**Proteins of wounded rat skin from a deer antler protein extract wound-healing study [1-387 of 775]**

Rats were given full-thickness skin wounds and then treated on the wound surface with either saline or a protein extract from deer antler, a traditional remedy proposed to aid tissue repair. Skin from the wound area was collected several days after wounding and profiled as a whole. These pooled values describe wound-site skin across the conditions sampled, not any single treatment or day.

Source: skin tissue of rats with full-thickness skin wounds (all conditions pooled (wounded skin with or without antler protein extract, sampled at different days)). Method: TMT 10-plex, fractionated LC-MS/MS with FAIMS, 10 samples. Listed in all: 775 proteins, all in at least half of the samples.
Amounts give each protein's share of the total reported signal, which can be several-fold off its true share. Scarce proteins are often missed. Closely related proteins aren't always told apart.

Alb: 57000 ppm; NEWGENE_621351: 25000 ppm; Krt5: 24000 ppm; Krt14: 22000 ppm; Col1a1: 21000 ppm; Fga: 20000 ppm; Krt6a: 19000 ppm; C3: 18000 ppm; Krt1: 17000 ppm; Tf: 17000 ppm; Actb: 17000 ppm; Hba1: 16000 ppm.
Fn1: 16000 ppm; Lmna: 13000 ppm; A1m: 13000 ppm; Fgb: 13000 ppm; Mug1: 12000 ppm; Myh9: 12000 ppm; Fgg: 11000 ppm; Vim: 11000 ppm; Myh4: 10000 ppm; Ahnak: 9000 ppm; Flna: 8900 ppm; Hpx: 8800 ppm.
Krt10: 8800 ppm; Hist2h2be: 8700 ppm; Anxa2: 8600 ppm; Pkm: 7800 ppm; Krt16: 7300 ppm; Hp: 6900 ppm; Krt17: 6800 ppm; Eno1: 6700 ppm; Pdia3: 6500 ppm; Serpinh1: 6100 ppm; Col14a1: 6100 ppm; H1-4: 5900 ppm.
Dsp: 5600 ppm; Plec: 5600 ppm; Aldoa: 5300 ppm; C4b: 5200 ppm; Col5a1: 5100 ppm; Msn: 5100 ppm; Tuba4a: 5000 ppm; Dcn: 5000 ppm; Itih4: 4900 ppm; P11517 (Hemoglobin subunit beta-2): 4800 ppm; Hsp90ab1: 4700 ppm; P08932 (T-kininogen 2): 4700 ppm.
A1i3: 4600 ppm; Serpina1: 4600 ppm; Gc: 4500 ppm; Anxa6: 4300 ppm; Eef2: 4300 ppm; Plg: 4000 ppm; Gapdh: 4000 ppm; Hspa5: 3900 ppm; Anxa1: 3800 ppm; Krt86: 3700 ppm; Postn: 3600 ppm; Fabp4: 3500 ppm.
Rrbp1: 3500 ppm; Ahsg: 3400 ppm; Ppia: 3300 ppm; Col6a1: 3300 ppm; Cp: 3300 ppm; Hbb: 3300 ppm; Ldha: 3200 ppm; Tkt: 3200 ppm; Prdx1l1: 3000 ppm; Cap1: 2900 ppm; D3ZJD3 (60S ribosomal protein L28): 2900 ppm; Atp5f1a: 2900 ppm.
Tgfbi: 2900 ppm; P4hb: 2900 ppm; Tubb4b: 2800 ppm; Apoe: 2800 ppm; Tnc: 2700 ppm; Col12a1: 2700 ppm; Serpina3l: 2700 ppm; Actn4: 2700 ppm; Ptn: 2600 ppm; Cfh: 2600 ppm; Ywhaz: 2600 ppm; Krt31: 2600 ppm.
Pgk1: 2600 ppm; Cfb: 2600 ppm; Rps3a: 2500 ppm; Tuba1c: 2400 ppm; Jup: 2400 ppm; Apoa1: 2300 ppm; Mdh2: 2300 ppm; Cfl1: 2300 ppm; Anxa5: 2200 ppm; S100a9: 2200 ppm; Ncl: 2200 ppm; Eef1g: 2200 ppm.
Col6a2: 2200 ppm; C9: 2100 ppm; Mpo: 2000 ppm; Lcp1: 2000 ppm; Capg: 2000 ppm; Krt2: 2000 ppm; Hist1h1d: 2000 ppm; Fetub: 1900 ppm; LOC689230: 1900 ppm; Atp5f1b: 1900 ppm; Stfa2: 1800 ppm; Pfn1: 1800 ppm.
Serpinb5: 1800 ppm; LOC108349606: 1800 ppm; LOC103694855: 1800 ppm; Coro1a: 1800 ppm; Ckm: 1800 ppm; Rps3: 1700 ppm; Calr: 1700 ppm; Igg-2a: 1700 ppm; Tpi1: 1700 ppm; Gpi: 1700 ppm; Krt71: 1600 ppm; Ca3: 1600 ppm.
Ckap4: 1600 ppm; Nme2: 1600 ppm; Lmnb1: 1600 ppm; Tln1: 1600 ppm; Hspd1: 1600 ppm; Col3a1: 1600 ppm; Taldo1: 1600 ppm; Ighm: 1600 ppm; Hist1h1c: 1600 ppm; Gda: 1600 ppm; Slc25a5: 1500 ppm; Got2: 1500 ppm.
RGD1564606: 1500 ppm; Vcp: 1500 ppm; Tmed10: 1500 ppm; Rpl13: 1500 ppm; Fabp5: 1400 ppm; Igh-1a: 1400 ppm; Ctsd: 1400 ppm; F2: 1400 ppm; D4A219 (60S ribosomal protein L21): 1400 ppm; Col11a1: 1400 ppm; Itih1: 1400 ppm; S100a11: 1400 ppm.
Itih3: 1300 ppm; Hsp90b1: 1300 ppm; Xdh: 1300 ppm; C5: 1300 ppm; Pgd: 1300 ppm; Gnai2: 1300 ppm; Cct2: 1300 ppm; Prdx2: 1300 ppm; Vdac2: 1200 ppm; Serpina3n: 1200 ppm; Dync1h1: 1200 ppm; S100a6: 1200 ppm.
Rpn1: 1200 ppm; Prdx5: 1200 ppm; Serpinc1: 1200 ppm; Tpm4: 1200 ppm; Sod2: 1200 ppm; Hsp90aa1: 1200 ppm; Clic1: 1200 ppm; Rpl29: 1100 ppm; Hnrnpk: 1100 ppm; Gsn: 1100 ppm; Ezr: 1100 ppm; Fbn1: 1100 ppm.
Apoh: 1100 ppm; AABR07060872.1: 1100 ppm; Gdi2: 1100 ppm; F1LX60 (Uncharacterized protein): 1100 ppm; Iqgap1: 1100 ppm; Col18a1: 1100 ppm; Arhgdia: 1100 ppm; Blmh: 1000 ppm; S100a8: 1000 ppm; Krt79: 1000 ppm; Stip1: 990 ppm; Wdr1: 980 ppm.
H1-5: 980 ppm; Cct7: 960 ppm; Hnrnpa1: 960 ppm; Serpinb3a: 960 ppm; Lta4h: 950 ppm; Sptan1: 940 ppm; Fkbp10: 930 ppm; Rpl34: 930 ppm; Pdia6: 930 ppm; Cct8: 920 ppm; Bgn: 920 ppm; Anxa8: 910 ppm.
Hnrnpu: 910 ppm; Q00715 (Histone H2B type 1): 910 ppm; Rhoa: 910 ppm; Ybx1: 890 ppm; Uba1: 890 ppm; F1M861 (Cystatin domain-containing protein): 880 ppm; Krt42: 870 ppm; Cald1: 870 ppm; Afm: 870 ppm; Rpl11: 860 ppm; Pgam1: 860 ppm; Cotl1: 860 ppm.
Flnb: 860 ppm; Anxa4: 850 ppm; Rpl6: 840 ppm; Ddx17: 840 ppm; Pls3: 840 ppm; Krt15: 840 ppm; Actn1: 840 ppm; Capzb: 830 ppm; Krt83: 830 ppm; Aspn: 810 ppm; Pygm: 810 ppm; Arpc4: 800 ppm.
Lgals7: 790 ppm; Cbr1: 790 ppm; Vdac1: 790 ppm; Trim29: 790 ppm; Uqcrc2: 780 ppm; Sprr1b: 780 ppm; Rpl3: 740 ppm; Gns: 740 ppm; Hrg: 740 ppm; Ces1c: 730 ppm; Atp2a1: 730 ppm; Hnrnpc: 730 ppm.
Actr3: 730 ppm; Dpysl2: 710 ppm; Mrc1: 710 ppm; Cs: 700 ppm; Ilf3: 690 ppm; Dynll2: 690 ppm; Hdlbp: 680 ppm; Serpinf1: 670 ppm; Eif2s3y: 670 ppm; Pabpc1: 660 ppm; Lrp1: 660 ppm; Hyou1: 660 ppm.
Psmd13: 650 ppm; Ugdh: 650 ppm; Ywhae: 650 ppm; Rpl7: 650 ppm; Ap2b1: 650 ppm; Hspa9: 640 ppm; G6pdx: 630 ppm; Arhgdib: 620 ppm; Copa: 620 ppm; Slc4a1: 620 ppm; Lgals3: 610 ppm; Eef1d: 610 ppm.
Mdh1: 610 ppm; Arpc2: 610 ppm; Lrrc59: 600 ppm; Tgm2: 600 ppm; Aco2: 600 ppm; Itih2: 600 ppm; Mpz: 600 ppm; Lum: 590 ppm; Aldh2: 590 ppm; Rpl18a: 580 ppm; Krt25: 580 ppm; Fth1: 580 ppm.
Ckmt1: 580 ppm; Saa4: 580 ppm; Hmgb2: 570 ppm; Pdia4: 560 ppm; Glud1: 560 ppm; Actr2: 560 ppm; Rpl35: 550 ppm; Rad23b: 550 ppm; Crp: 540 ppm; Ap2a2: 540 ppm; Rps10: 540 ppm; Dsg1: 530 ppm.
Eif3c: 530 ppm; Arpc1b: 530 ppm; Por: 530 ppm; Ptbp1: 520 ppm; Tgm3: 520 ppm; Ctsb: 520 ppm; Rbmxrtl: 510 ppm; Psme1: 510 ppm; Eno3: 510 ppm; Rps4x: 510 ppm; H1fx: 510 ppm; Atp1a1: 510 ppm.
Eif3a: 500 ppm; Hspa1a: 500 ppm; Ddx3x: 500 ppm; Atp5po: 500 ppm; Ywhab: 500 ppm; Serping1: 490 ppm; Fasn: 490 ppm; LOC100363452: 490 ppm; Tcp1: 490 ppm; Vat1: 490 ppm; Park7: 480 ppm; Tufm: 480 ppm.
Cpb2: 480 ppm; Crabp1: 480 ppm; Pdcd6ip: 480 ppm; Cct3: 470 ppm; Erlin2: 470 ppm; Aprt: 470 ppm; Impdh2: 470 ppm; Nedd4: 470 ppm; Dpt: 470 ppm; Cct5: 460 ppm; Hadha: 440 ppm; Erp44: 440 ppm.
Ide: 440 ppm; Atp6v1a: 440 ppm; Rpl14: 440 ppm; Acat1: 440 ppm; Rpsa: 440 ppm; Scpep1: 440 ppm; Eif3e: 440 ppm; C8a: 430 ppm; Canx: 430 ppm; Rpn2: 420 ppm; Slc25a3: 420 ppm; Anpep: 420 ppm.
Ctsc: 420 ppm; Rab11a: 420 ppm; Cndp2: 420 ppm; Cct6a: 420 ppm; Serpinf2: 410 ppm; Cd163: 410 ppm; Ca1: 410 ppm; Tgm4: 410 ppm; Vps29: 410 ppm; Rps18l5: 410 ppm; Eef1b2: 410 ppm; Ogdh: 400 ppm.
Fh: 400 ppm; Sprr1a: 400 ppm; Pnp: 400 ppm; Prelp: 400 ppm; Rab1A: 390 ppm; Akr1b1: 390 ppm; Myh1: 390 ppm; Hnrnpl: 390 ppm; Ttr: 380 ppm; Slc3a2: 380 ppm; Cdc42: 370 ppm; Myh3: 370 ppm.
Kpnb1: 370 ppm; Serpina3c: 370 ppm; Col2a1: 370 ppm; Ak2: 370 ppm; Acadm: 360 ppm; Hspa4: 360 ppm; Asph: 360 ppm; Krt34: 360 ppm; Rpl24: 360 ppm; Myh11: 360 ppm; Hnrnpab: 360 ppm; Snrpd2: 360 ppm.
Lcn2: 350 ppm; Rpl35a: 350 ppm; Tagln2: 350 ppm; Ddx5: 350 ppm; Hnrnpd: 350 ppm; P4ha1: 340 ppm; Got1: 340 ppm; Elavl1: 340 ppm; Ahcy: 340 ppm; Ganab: 340 ppm; Fbln2: 330 ppm; Etf1: 330 ppm.
Map1: 330 ppm; Macroh2a1: 330 ppm; Copg1: 330 ppm; Ftl1: 330 ppm; Sec31a: 330 ppm; Gars1: 320 ppm; Ppid: 320 ppm; Naca: 320 ppm; Col5a2: 320 ppm; Psma1: 320 ppm; RGD1310507: 320 ppm; Map2k1: 320 ppm.
Arg1: 320 ppm; Rap1b: 320 ppm; Timp2: 320 ppm.

Plasma proteins such as albumin, fibrinogen chains, complement C3, transferrin and haemoglobin rank high, consistent with blood and exudate in a healing wound. Alongside the dermal collagens and the basal keratins Krt5 and Krt14 sit Krt6a, Krt16 and Krt17, keratins typically induced in activated wound-edge epidermis. Skeletal myosin Myh4 most likely comes from the panniculus carnosus muscle layer beneath rodent skin.